## Pseudomonas putida KT2440 strain 2595 in deepwell plates: 48 h versus 8 h of culture (1 to 182 of 728)

This comparison uses a Pseudomonas putida strain derived from KT2440 and designated 2595. It was grown in deepwell plates, and whole cells collected at 48 hours were compared with those taken at 8 hours. The experiment is part of a study building a genetically encoded isoprenol sensor to screen engineered strains.

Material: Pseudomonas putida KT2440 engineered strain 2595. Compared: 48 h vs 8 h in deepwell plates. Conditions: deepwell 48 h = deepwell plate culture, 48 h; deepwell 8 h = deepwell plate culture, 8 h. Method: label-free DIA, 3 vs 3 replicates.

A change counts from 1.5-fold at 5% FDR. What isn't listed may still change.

Of 2049 proteins tested, 361 were higher and 367 lower in “deepwell 48 h” than in “deepwell 8 h”.

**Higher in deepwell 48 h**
{"symbol": "apeB", "accession": "Q88M44", "protein": "Probable M18 family aminopeptidase 2", "fold_change": "35-fold", "same_direction_in": "3/3", "q": 0.001}
{"symbol": "katE", "accession": "Q88RL4", "protein": "Catalase", "fold_change": "34-fold", "same_direction_in": "3/3", "q": "9e-06"}
{"symbol": "PP_0354", "accession": "Q88QY0", "protein": "CBS domain protein", "fold_change": "25-fold", "same_direction_in": "3/3", "q": 0.0006}
{"symbol": "PP_2564", "accession": "Q88JT3", "protein": "Quercetin 2,3-dioxygenase", "fold_change": "24-fold", "same_direction_in": "3/3", "q": "3e-06"}
{"symbol": "PP_2742", "accession": "Q88JA7", "protein": "(S)-ureidoglycine aminohydrolase cupin domain-containing protein", "fold_change": "23-fold", "same_direction_in": "3/3", "q": 0.001}
{"symbol": "osmC", "accession": "Q88RP0", "protein": "Osmotically inducible protein OsmC", "fold_change": "22-fold", "same_direction_in": "3/3", "q": "3e-05"}
{"symbol": "PP_3402", "accession": "Q88HF7", "protein": "DUF1652 domain-containing protein", "fold_change": "16-fold", "same_direction_in": "3/3", "q": "3e-05"}
{"symbol": "PP_0738", "accession": "Q88PW0", "protein": "Conserved domain protein", "fold_change": "16-fold", "same_direction_in": "2/2", "q": 0.0007}
{"symbol": "PP_3998", "accession": "Q88FT4", "protein": "Glutathione S-transferase domain protein", "fold_change": "15-fold", "same_direction_in": "3/3", "q": "3e-06"}
{"symbol": "PP_4032", "accession": "Q88FQ5", "protein": "Outer membrane lipoprotein Blc, putative", "fold_change": "15-fold", "same_direction_in": "3/3", "q": 0.0002}
{"symbol": "hmgA", "accession": "Q88E47", "protein": "Homogentisate 1,2-dioxygenase", "fold_change": "11-fold", "same_direction_in": "3/3", "q": "2e-05"}
{"symbol": "PP_2007", "accession": "Q88LC8", "protein": "P-47-related protein", "fold_change": "10-fold", "same_direction_in": "3/3", "q": "6e-06"}
{"symbol": "cdsA", "accession": "Q88MH5", "protein": "Phosphatidate cytidylyltransferase", "fold_change": "9.6-fold", "same_direction_in": "3/3", "q": 0.0002}
{"symbol": "PP_2351", "accession": "Q88KD9", "protein": "Acetyl-CoA synthetase, putative", "fold_change": "8.8-fold", "same_direction_in": "2/2", "q": 0.0005}
{"symbol": "fumC-1", "accession": "Q88PA6", "protein": "Fumarate hydratase class II", "fold_change": "8.6-fold", "same_direction_in": "3/3", "q": 0.002}
{"symbol": "bkdB", "accession": "Q88EQ0", "protein": "2-oxoisovalerate dehydrogenase, lipoamide acyltransferase component", "fold_change": "8.1-fold", "same_direction_in": "3/3", "q": "7e-05"}
{"symbol": "PP_0536", "accession": "Q88QF8", "protein": "Hemerythrin-like domain-containing protein", "fold_change": "8.1-fold", "same_direction_in": "3/3", "q": 0.0002}
{"symbol": "PP_0052", "accession": "Q88RS7", "protein": "Metallo-beta-lactamase family protein", "fold_change": "7.6-fold", "same_direction_in": "3/3", "q": 0.03}
{"symbol": "PP_2006", "accession": "Q88LC9", "protein": "Protein OrfX2/OrfX3/P47 domain-containing protein", "fold_change": "7.5-fold", "same_direction_in": "3/3", "q": "2e-06"}
{"symbol": "mcpP", "accession": "Q88IY8", "protein": "Methyl-accepting chemotaxis protein McpP", "fold_change": "7.4-fold", "same_direction_in": "3/3", "q": 0.001}
{"symbol": "PP_4528", "accession": "Q88ED7", "protein": "Transcriptional regulator", "fold_change": "7.4-fold", "same_direction_in": "3/3", "q": 0.0002}
{"symbol": "PP_2309", "accession": "Q88KI1", "protein": "Terminase", "fold_change": "7.3-fold", "same_direction_in": "3/3", "q": 0.0004}
{"symbol": "emrA", "accession": "Q88H16", "protein": "Multidrug efflux MFS membrane fusion protein", "fold_change": "7.2-fold", "same_direction_in": "3/3", "q": "8e-06"}
{"symbol": "PP_4856", "accession": "Q88DG9", "protein": "Bacterioferritin, putative", "fold_change": "6.6-fold", "same_direction_in": "3/3", "q": "9e-06"}
{"symbol": "PP_4345", "accession": "Q88EV7", "protein": "Transcriptional regulator, GntR family", "fold_change": "6.6-fold", "same_direction_in": "2/2", "q": 0.03}
{"symbol": "azoR2", "accession": "Q88EC8", "protein": "FMN-dependent NADH:quinone oxidoreductase 2", "fold_change": "6.4-fold", "same_direction_in": "3/3", "q": "2e-06"}
{"symbol": "phnW", "accession": "Q88KT0", "protein": "2-aminoethylphosphonate--pyruvate transaminase", "fold_change": "6.3-fold", "same_direction_in": "3/3", "q": 0.001}
{"symbol": "hpd", "accession": "Q88HC7", "protein": "4-hydroxyphenylpyruvate dioxygenase", "fold_change": "6.3-fold", "same_direction_in": "3/3", "q": "3e-06"}
{"symbol": "PP_0159", "accession": "Q88RH1", "protein": "CAIB/BAIF family protein", "fold_change": "6.3-fold", "same_direction_in": "3/3", "q": 0.005}
{"symbol": "PP_2200", "accession": "Q88KT9", "protein": "Damage-inducible protein DinB", "fold_change": "6.2-fold", "same_direction_in": "3/3", "q": 0.0002}
{"symbol": "radA", "accession": "Q88E24", "protein": "DNA repair protein radA", "fold_change": "6.2-fold", "same_direction_in": "3/3", "q": 0.007}
{"symbol": "PP_2216", "accession": "Q88KS3", "protein": "Acyl-CoA dehydrogenase family protein", "fold_change": "6.2-fold", "same_direction_in": "2/2", "q": 0.008}
{"symbol": "aapJ", "accession": "Q88NB5", "protein": "General amino acid ABC transporter, periplasmic binding protein", "fold_change": "6.1-fold", "same_direction_in": "3/3", "q": "7e-05"}
{"symbol": "PP_4617", "accession": "Q88E51", "protein": "Leucine dehydrogenase", "fold_change": "6-fold", "same_direction_in": "3/3", "q": 0.007}
{"symbol": "ttgR", "accession": "Q88N29", "protein": "Probable HTH-type transcriptional regulator TtgR", "fold_change": "6-fold", "same_direction_in": "3/3", "q": 0.0004}
{"symbol": "PP_4619", "accession": "Q88E49", "protein": "Maleylacetoacetate isomerase, putative", "fold_change": "5.9-fold", "same_direction_in": "3/3", "q": "9e-05"}
{"symbol": "nuoN", "accession": "Q88FG5", "protein": "NADH-quinone oxidoreductase subunit N", "fold_change": "5.9-fold", "same_direction_in": "3/3", "q": 0.0009}
{"symbol": "bfr", "accession": "Q88NX1", "protein": "Ferroxidase", "fold_change": "5.8-fold", "same_direction_in": "3/3", "q": "3e-06"}
{"symbol": "PP_1748", "accession": "Q88M27", "protein": "Osmoprotectant NAGGN system M42 family peptidase", "fold_change": "5.7-fold", "same_direction_in": "3/3", "q": 0.01}
{"symbol": "PP_3623", "accession": "Q88GU4", "protein": "Cytochrome c family protein", "fold_change": "5.5-fold", "same_direction_in": "3/3", "q": "1e-05"}
{"symbol": "PP_4554", "accession": "Q88EB2", "protein": "Activator of Hsp90 ATPase homologue 1/2-like C-terminal domain-containing protein", "fold_change": "5.5-fold", "same_direction_in": "3/3", "q": 0.0002}
{"symbol": "PP_4941", "accession": "Q88D86", "protein": "Uncharacterized protein", "fold_change": "5.4-fold", "same_direction_in": "3/3", "q": 0.03}
{"symbol": "PP_1502", "accession": "Q88MR7", "protein": "OmpA family protein", "fold_change": "5.4-fold", "same_direction_in": "3/3", "q": "2e-06"}
{"symbol": "PP_1273", "accession": "Q88ND9", "protein": "Multidrug efflux MFS outer membrane protein, putative", "fold_change": "5.4-fold", "same_direction_in": "3/3", "q": "3e-05"}
{"symbol": "PP_3834", "accession": "Q88G91", "protein": "non-specific serine/threonine protein kinase", "fold_change": "5.3-fold", "same_direction_in": "3/3", "q": 0.007}
{"symbol": "PP_3156", "accession": "Q88I45", "protein": "Universal stress protein family", "fold_change": "5.3-fold", "same_direction_in": "3/3", "q": 0.0003}
{"symbol": "PP_3097", "accession": "Q88IA2", "protein": "Type VI secretion system baseplate subunit TssF", "fold_change": "5.3-fold", "same_direction_in": "3/3", "q": 0.0009}
{"symbol": "phnX", "accession": "Q88KT1", "protein": "Phosphonoacetaldehyde hydrolase", "fold_change": "5.3-fold", "same_direction_in": "3/3", "q": 0.003}
{"symbol": "PP_1934", "accession": "Q88LJ7", "protein": "Uncharacterized protein", "fold_change": "5.2-fold", "same_direction_in": "3/3", "q": 0.0001}

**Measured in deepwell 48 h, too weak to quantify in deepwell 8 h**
{"gene_name": "PP_0201", "accession": "Q88RD1", "description": "YbaK/aminoacyl-tRNA synthetase-associated domain-containing protein", "replicates_detected": "3/3"}
{"gene_name": "PP_1399", "accession": "Q88N17", "description": "Heme utilization protein", "replicates_detected": "3/3"}
{"gene_name": "PP_0367", "accession": "Q88QW7", "description": "Pyrroloquinoline quinone biosynthesis protein PqqE", "replicates_detected": "3/3"}
{"gene_name": "PP_1662", "accession": "Q88MB2", "description": "Uncharacterized protein", "replicates_detected": "3/3"}
{"gene_name": "PP_3316", "accession": "Q88HN7", "description": "Chaperone-associated ATPase, putative", "replicates_detected": "3/3"}
{"gene_name": "PP_3767", "accession": "Q88GF7", "description": "Uncharacterized protein", "replicates_detected": "3/3"}
{"gene_name": "PP_2887", "accession": "Q88IW2", "description": "Catalase-related peroxidase", "replicates_detected": "3/3"}
{"gene_name": "PP_3613", "accession": "Q88GV4", "description": "L-sorbosone dehydrogenase", "replicates_detected": "3/3"}
{"gene_name": "PP_4555", "accession": "Q88EB1", "description": "YCII-related domain-containing protein", "replicates_detected": "3/3"}
{"gene_name": "pabC", "accession": "Q88LL3", "description": "4-amino-4-deoxychorismate lyase", "replicates_detected": "3/3"}
{"gene_name": "PP_3661", "accession": "Q88GQ7", "description": "UPF0324 membrane protein PP_3661", "replicates_detected": "3/3"}
{"gene_name": "PP_3231", "accession": "Q88HX2", "description": "Conserved domain protein", "replicates_detected": "3/3"}
{"gene_name": "pfpI", "accession": "Q88JC4", "description": "Protease PfpI", "replicates_detected": "3/3"}
{"gene_name": "PP_4858", "accession": "Q88DG7", "description": "Phage infection protein", "replicates_detected": "3/3"}
{"gene_name": "PP_2793", "accession": "Q88J56", "description": "Acyl-CoA dehydrogenase family protein", "replicates_detected": "3/3"}
{"gene_name": "PP_2962", "accession": "Q88IN7", "description": "Alcohol dehydrogenase, zinc-containing", "replicates_detected": "3/3"}
{"gene_name": "PP_4575", "accession": "Q88E91", "description": "Urea amidolyase-related protein", "replicates_detected": "3/3"}
{"gene_name": "pdxJ", "accession": "Q88MY2", "description": "Pyridoxine 5'-phosphate synthase", "replicates_detected": "3/3"}
{"gene_name": "PP_0353", "accession": "Q88QY1", "description": "Exonuclease", "replicates_detected": "3/3"}
{"gene_name": "ybeY", "accession": "Q88DN6", "description": "Endoribonuclease YbeY", "replicates_detected": "3/3"}
{"gene_name": "PP_4855", "accession": "Q88DH0", "description": "Osmotically-inducible lipoprotein OsmE", "replicates_detected": "3/3"}
{"gene_name": "PP_2472", "accession": "Q88K21", "description": "Transcriptional regulator, MerR family", "replicates_detected": "3/3"}
{"gene_name": "PP_2326", "accession": "Q88KG4", "description": "Universal stress protein family", "replicates_detected": "3/3"}
{"gene_name": "PP_2222", "accession": "Q88KR8", "description": "Uncharacterized protein", "replicates_detected": "3/3"}
{"gene_name": "sodA", "accession": "Q88PA4", "description": "Superoxide dismutase", "replicates_detected": "3/3"}
{"gene_name": "PP_0051", "accession": "Q88RS8", "description": "Sigma-54 dependent transcriptional regulator", "replicates_detected": "3/3"}
{"gene_name": "PP_4523", "accession": "Q88EE2", "description": "Agmatinase, putative", "replicates_detected": "3/3"}
{"gene_name": "PP_2792", "accession": "Q88J57", "description": "DUF6285 domain-containing protein", "replicates_detected": "3/3"}
{"gene_name": "PP_3294", "accession": "Q88HQ9", "description": "Universal stress protein family", "replicates_detected": "3/3"}
{"gene_name": "PP_3542", "accession": "Q88H23", "description": "DUF3203 domain-containing protein", "replicates_detected": "3/3"}
{"gene_name": "PP_0740", "accession": "Q88PV8", "description": "Transcriptional regulator, MerR family", "replicates_detected": "3/3"}
{"gene_name": "PP_3519", "accession": "Q88H46", "description": "Lipoprotein, putative", "replicates_detected": "3/3"}
{"gene_name": "PP_1747", "accession": "Q88M28", "description": "UPF0270 protein PP_1747", "replicates_detected": "3/3"}
{"gene_name": "PP_3650", "accession": "Q88GR8", "description": "MutT/nudix family protein", "replicates_detected": "3/3"}
{"gene_name": "PP_2918", "accession": "Q88IT1", "description": "Trehalose synthase, putative", "replicates_detected": "3/3"}

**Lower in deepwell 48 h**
{"gene": "rpoS", "accession": "Q88ME8", "description": "RNA polymerase sigma factor RpoS", "fold_change": "41-fold", "same_direction_in": "3/3", "q": "2e-06"}
{"gene": "PP_4396", "accession": "Q88EQ7", "description": "Flagellar biosynthesis protein FlgN", "fold_change": "29-fold", "same_direction_in": "2/2", "q": "6e-05"}
{"gene": "PP_2052", "accession": "Q88L83", "description": "Hydrolase, haloacid dehalogenase-like family", "fold_change": "27-fold", "same_direction_in": "3/3", "q": "5e-07"}
{"gene": "fis", "accession": "Q88DK4", "description": "DNA-binding protein Fis", "fold_change": "25-fold", "same_direction_in": "3/3", "q": "3e-05"}
{"gene": "PP_3781", "accession": "Q88GE3", "description": "Oxygen-independent Coproporphyrinogen III oxidase family protein", "fold_change": "19-fold", "same_direction_in": "3/3", "q": "5e-07"}
{"gene": "PP_3783", "accession": "Q88GE1", "description": "Syringomycin biosynthesis enzyme 2", "fold_change": "18-fold", "same_direction_in": "3/3", "q": "5e-07"}
{"gene": "PP_0693", "accession": "Q88Q05", "description": "Chromosome partitioning protein ParA", "fold_change": "18-fold", "same_direction_in": "2/2", "q": "2e-05"}
{"gene": "rlmN", "accession": "Q88PK0", "description": "Dual-specificity RNA methyltransferase RlmN", "fold_change": "14-fold", "same_direction_in": "3/3", "q": 0.002}
{"gene": "PP_5267", "accession": "Q88CB4", "description": "Cytochrome c5", "fold_change": "14-fold", "same_direction_in": "3/3", "q": 0.005}
{"gene": "PP_1663", "accession": "Q88MB1", "description": "Dehydrogenase", "fold_change": "12-fold", "same_direction_in": "3/3", "q": "3e-05"}
{"gene": "ilvA-1", "accession": "Q88HB4", "description": "L-threonine dehydratase", "fold_change": "12-fold", "same_direction_in": "3/3", "q": 0.0001}
{"gene": "lipA", "accession": "Q88DM5", "description": "Lipoyl synthase", "fold_change": "10-fold", "same_direction_in": "3/3", "q": 0.0001}
{"gene": "PP_3497", "accession": "Q88H64", "description": "Peptidase, U32 family", "fold_change": "10-fold", "same_direction_in": "2/2", "q": 0.001}
{"gene": "cadA-2", "accession": "Q88CP1", "description": "Cadmium translocating P-type ATPase", "fold_change": "10-fold", "same_direction_in": "3/3", "q": 0.0002}
{"gene": "PP_4017", "accession": "Q88FR6", "description": "JmjC domain-containing protein", "fold_change": "9.3-fold", "same_direction_in": "3/3", "q": 0.001}
{"gene": "PP_3379", "accession": "Q88HH8", "description": "Epimerase KguE, putative", "fold_change": "9.1-fold", "same_direction_in": "3/3", "q": "5e-07"}
{"gene": "PP_5303", "accession": "Q88C80", "description": "Endoribonuclease", "fold_change": "9.1-fold", "same_direction_in": "2/2", "q": 0.01}
{"gene": "purN", "accession": "Q88MB0", "description": "Phosphoribosylglycinamide formyltransferase", "fold_change": "8.8-fold", "same_direction_in": "2/2", "q": 0.0003}
{"gene": "alr", "accession": "Q88GJ9", "description": "Broad specificity amino-acid racemase", "fold_change": "8.8-fold", "same_direction_in": "2/2", "q": 0.0008}
{"gene": "PP_1726", "accession": "Q88M48", "description": "ABC transporter, periplasmic binding protein", "fold_change": "8.7-fold", "same_direction_in": "3/3", "q": 0.002}
{"gene": "PP_5232", "accession": "Q88CE9", "description": "Transcriptional regulator SutA RNAP-binding domain-containing protein", "fold_change": "8.7-fold", "same_direction_in": "3/3", "q": 0.0001}
{"gene": "PP_2182", "accession": "Q88KV7", "description": "ProQ/FinO domain-containing protein", "fold_change": "8.4-fold", "same_direction_in": "3/3", "q": "2e-05"}
{"gene": "PP_2488", "accession": "Q88K05", "description": "Succinic-semialdehyde dehydrogenase, putative", "fold_change": "8.2-fold", "same_direction_in": "2/2", "q": 0.003}
{"gene": "PP_4204", "accession": "Q88F94", "description": "Transcriptional regulator, Cro/CI family", "fold_change": "8-fold", "same_direction_in": "2/2", "q": 0.0004}
{"gene": "PP_2345", "accession": "Q88KE5", "description": "PepSY domain-containing protein", "fold_change": "8-fold", "same_direction_in": "3/3", "q": 0.009}
{"gene": "PP_5157", "accession": "Q88CM3", "description": "Conserved domain protein", "fold_change": "8-fold", "same_direction_in": "3/3", "q": 0.0001}
{"gene": "PP_4886", "accession": "Q88DE1", "description": "Hcp1 family type VI secretion system effector", "fold_change": "7.6-fold", "same_direction_in": "3/3", "q": 0.0001}
{"gene": "PP_2130", "accession": "Q88L07", "description": "Soluble lytic transglycosylase, putative", "fold_change": "7.6-fold", "same_direction_in": "3/3", "q": "4e-05"}
{"gene": "ttcA", "accession": "Q88MD2", "description": "tRNA-cytidine(32) 2-sulfurtransferase", "fold_change": "7.2-fold", "same_direction_in": "3/3", "q": "4e-05"}
{"gene": "pilH", "accession": "Q88D37", "description": "Type IV pili response regulator PilH", "fold_change": "7-fold", "same_direction_in": "3/3", "q": 0.0005}
{"gene": "PP_3822", "accession": "Q88GA3", "description": "Cytochrome c family protein", "fold_change": "7-fold", "same_direction_in": "2/2", "q": 0.004}
{"gene": "PP_2170", "accession": "Q88KW9", "description": "Chorismate mutase family protein", "fold_change": "6.9-fold", "same_direction_in": "3/3", "q": 0.0008}
{"gene": "ppnP", "accession": "Q88F51", "description": "Pyrimidine/purine nucleoside phosphorylase", "fold_change": "6.6-fold", "same_direction_in": "3/3", "q": 0.0005}
{"gene": "PP_1207", "accession": "Q88NK0", "description": "HIT domain-containing protein", "fold_change": "6.6-fold", "same_direction_in": "2/2", "q": 0.002}
{"gene": "PP_2422", "accession": "Q88K69", "description": "Alkyl hydroperoxide reductase AhpD", "fold_change": "6.6-fold", "same_direction_in": "3/3", "q": 0.0002}
{"gene": "anr", "accession": "Q88F34", "description": "Transcriptional regulator Anr", "fold_change": "6.6-fold", "same_direction_in": "3/3", "q": "3e-05"}
{"gene": "rpmF", "accession": "Q88LL9", "description": "Large ribosomal subunit protein bL32", "fold_change": "6.5-fold", "same_direction_in": "3/3", "q": 0.0002}
{"gene": "arsC-1", "accession": "Q88MC8", "description": "Arsenate reductase", "fold_change": "6.4-fold", "same_direction_in": "3/3", "q": 0.002}
{"gene": "PP_4867", "accession": "Q88DF8", "description": "Branched-chain amino acid ABC transporter, periplasmic amino acid-binding protein", "fold_change": "6.2-fold", "same_direction_in": "3/3", "q": "3e-05"}
{"gene": "pstB2", "accession": "Q88C57", "description": "Phosphate import ATP-binding protein PstB 2", "fold_change": "6.1-fold", "same_direction_in": "2/2", "q": 0.001}
{"gene": "PP_1878", "accession": "Q88LQ1", "description": "Uncharacterized protein", "fold_change": "6-fold", "same_direction_in": "2/2", "q": 0.005}
{"gene": "lpxB", "accession": "Q88MG7", "description": "Lipid-A-disaccharide synthase", "fold_change": "5.7-fold", "same_direction_in": "2/2", "q": 0.0008}
{"gene": "recA", "accession": "Q88ME4", "description": "Protein RecA", "fold_change": "5.6-fold", "same_direction_in": "3/3", "q": "6e-06"}
{"gene": "potF-2", "accession": "Q88CJ9", "description": "Putrescine ABC transporter, periplasmic putrescine-binding protein", "fold_change": "5.6-fold", "same_direction_in": "3/3", "q": 0.0001}
{"gene": "PP_1686", "accession": "Q88M88", "description": "Glutathione peroxidase", "fold_change": "5.6-fold", "same_direction_in": "3/3", "q": 0.01}
{"gene": "PP_5234", "accession": "Q88CE7", "description": "Nitrogen regulatory protein P-II", "fold_change": "5.6-fold", "same_direction_in": "3/3", "q": 0.0001}
{"gene": "ampC", "accession": "Q88IX3", "description": "Beta-lactamase", "fold_change": "5.5-fold", "same_direction_in": "3/3", "q": 0.0003}
{"gene": "PP_1756", "accession": "Q88M19", "description": "DUF2059 domain-containing protein", "fold_change": "5.5-fold", "same_direction_in": "3/3", "q": 0.006}
{"gene": "PP_1617", "accession": "Q88MF4", "description": "Esterase, putative", "fold_change": "5.4-fold", "same_direction_in": "3/3", "q": 0.0007}

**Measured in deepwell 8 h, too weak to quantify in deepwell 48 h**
{"symbol": "PP_3777", "accession": "Q88GE7", "protein_name": "Methyltransferase domain-containing protein", "replicates_detected": "3/3"}
{"symbol": "PP_3786", "accession": "Q88GD8", "protein_name": "Aminotransferase", "replicates_detected": "3/3"}
{"symbol": "PP_2874", "accession": "Q88IX5", "protein_name": "Uncharacterized protein", "replicates_detected": "3/3"}
{"symbol": "aroF-2", "accession": "Q88IB9", "protein_name": "Phospho-2-dehydro-3-deoxyheptonate aldolase", "replicates_detected": "3/3"}
{"symbol": "glgA", "accession": "Q88FN9", "protein_name": "Glycogen synthase", "replicates_detected": "3/3"}
{"symbol": "PP_1792", "accession": "Q88LY4", "protein_name": "Glycosyl transferase, group 2 family protein", "replicates_detected": "3/3"}
{"symbol": "PP_0694", "accession": "Q88Q04", "protein_name": "Chromosome partitioning protein", "replicates_detected": "3/3"}
{"symbol": "PP_3692", "accession": "Q88GM9", "protein_name": "RecF/RecN/SMC N-terminal domain-containing protein", "replicates_detected": "3/3"}
{"symbol": "PP_1789", "accession": "Q88LY7", "protein_name": "Hydrolase, haloacid dehalogenase-like family", "replicates_detected": "3/3"}
{"symbol": "bioB", "accession": "Q88QX2", "protein_name": "Biotin synthase", "replicates_detected": "3/3"}
{"symbol": "PP_1795", "accession": "Q88LY1", "protein_name": "Uncharacterized protein", "replicates_detected": "3/3"}
{"symbol": "cpoB", "accession": "P0A130", "protein_name": "Cell division coordinator CpoB", "replicates_detected": "3/3"}
{"symbol": "rbsB", "accession": "Q88K38", "protein_name": "Ribose ABC transporter, periplasmic ribose-binding protein", "replicates_detected": "3/3"}
{"symbol": "trhO", "accession": "Q88M17", "protein_name": "tRNA uridine(34) hydroxylase", "replicates_detected": "3/3"}
{"symbol": "PP_3779", "accession": "Q88GE5", "protein_name": "Transcriptional regulator, LysR family", "replicates_detected": "3/3"}
{"symbol": "cysP", "accession": "Q88CK9", "protein_name": "Sulfate ABC transporter, periplasmic sulfate-binding protein", "replicates_detected": "3/3"}
{"symbol": "PP_3126", "accession": "Q88I75", "protein_name": "Polysaccharide export protein, putative", "replicates_detected": "3/3"}
{"symbol": "ggt-2", "accession": "Q88E09", "protein_name": "Gamma-glutamyltransferase", "replicates_detected": "3/3"}
{"symbol": "PP_3699", "accession": "Q88GM2", "protein_name": "Uncharacterized protein", "replicates_detected": "3/3"}
{"symbol": "PP_1020", "accession": "Q88P33", "protein_name": "Putative glucose-6-phosphate 1-epimerase", "replicates_detected": "3/3"}
{"symbol": "phaG", "accession": "O85207", "protein_name": "(R)-3-hydroxydecanoyl-ACP:CoA transacylase", "replicates_detected": "3/3"}
{"symbol": "PP_0563", "accession": "Q88QD1", "protein_name": "Response regulator", "replicates_detected": "3/3"}
{"symbol": "PP_4535", "accession": "Q88ED0", "protein_name": "DUF3732 domain-containing protein", "replicates_detected": "3/3"}
{"symbol": "PP_0251", "accession": "Q88R82", "protein_name": "Phosphatidic acid phosphatase type 2/haloperoxidase domain-containing protein", "replicates_detected": "3/3"}
{"symbol": "PP_2389", "accession": "Q88KA1", "protein_name": "YqcI/YcgG family protein", "replicates_detected": "3/3"}
{"symbol": "PP_1793", "accession": "Q88LY3", "protein_name": "Glycosyl transferase, group 2 family protein", "replicates_detected": "3/3"}
{"symbol": "PP_1078", "accession": "Q88NX5", "protein_name": "ABC transporter, ATP-binding protein, putative", "replicates_detected": "3/3"}
{"symbol": "gcvP1", "accession": "Q88P65", "protein_name": "Glycine dehydrogenase (decarboxylating) 1", "replicates_detected": "3/3"}
{"symbol": "PP_0318", "accession": "Q88R16", "protein_name": "DUF904 domain-containing protein", "replicates_detected": "3/3"}
{"symbol": "ftsK", "accession": "Q88FS8", "protein_name": "DNA translocase FtsK", "replicates_detected": "3/3"}
{"symbol": "PP_0423", "accession": "Q88QR5", "protein_name": "BPL/LPL catalytic domain-containing protein", "replicates_detected": "3/3"}
{"symbol": "rarD-3", "accession": "Q88GE8", "protein_name": "RarD protein", "replicates_detected": "3/3"}
{"symbol": "PP_3627", "accession": "Q88GU0", "protein_name": "Uncharacterized protein", "replicates_detected": "3/3"}
{"symbol": "PP_1212", "accession": "Q88NJ5", "protein_name": "Conserved domain protein", "replicates_detected": "3/3"}
{"symbol": "PP_1921", "accession": "Q88LL0", "protein_name": "Restriction endonuclease type IV Mrr domain-containing protein", "replicates_detected": "3/3"}
{"symbol": "PP_2450", "accession": "Q88K42", "protein_name": "GTP pyrophosphokinase", "replicates_detected": "3/3"}
{"symbol": "PP_0673", "accession": "Q88Q25", "protein_name": "Uncharacterized protein", "replicates_detected": "3/3"}
{"symbol": "PP_1370", "accession": "Q88N46", "protein_name": "Glycosyl transferase, group 1 family protein", "replicates_detected": "3/3"}
{"symbol": "PP_1743", "accession": "Q88M32", "protein_name": "Sodium:solute symporter family protein", "replicates_detected": "3/3"}
{"symbol": "lolC", "accession": "Q88KY5", "protein_name": "Lipoprotein releasing system, permease protein", "replicates_detected": "3/3"}
{"symbol": "PP_4804", "accession": "Q88DM1", "protein_name": "Lipoprotein, rare lipoprotein A family", "replicates_detected": "3/3"}
{"symbol": "PP_0695", "accession": "Q88Q03", "protein_name": "Uncharacterized protein", "replicates_detected": "3/3"}
{"symbol": "pstS", "accession": "Q88C54", "protein_name": "Phosphate ABC transporter, periplasmic phosphate-binding protein", "replicates_detected": "3/3"}
{"symbol": "bglX", "accession": "Q88N13", "protein_name": "Periplasmic beta-glucosidase", "replicates_detected": "3/3"}
{"symbol": "PP_4109", "accession": "Q88FI6", "protein_name": "Uncharacterized protein", "replicates_detected": "3/3"}
{"symbol": "ruvA", "accession": "Q88NJ1", "protein_name": "Holliday junction branch migration complex subunit RuvA", "replicates_detected": "3/3"}
{"symbol": "clpS", "accession": "Q88FS4", "protein_name": "ATP-dependent Clp protease adapter protein ClpS", "replicates_detected": "3/3"}
{"symbol": "PP_4887", "accession": "Q88DE0", "protein_name": "DUF2867 domain-containing protein", "replicates_detected": "3/3"}
{"symbol": "PP_3598", "accession": "Q88GW9", "protein_name": "gamma-glutamyl-gamma-aminobutyrate hydrolase", "replicates_detected": "3/3"}

At 48 h the list is led by stress and stationary-phase proteins such as catalase KatE, OsmC and an M18 aminopeptidase, together with enzymes of tyrosine catabolism (hpd, hmgA). Fis, FlgN and the ribosomal proteins uS19 and bS16 are lower, consistent with slowed growth.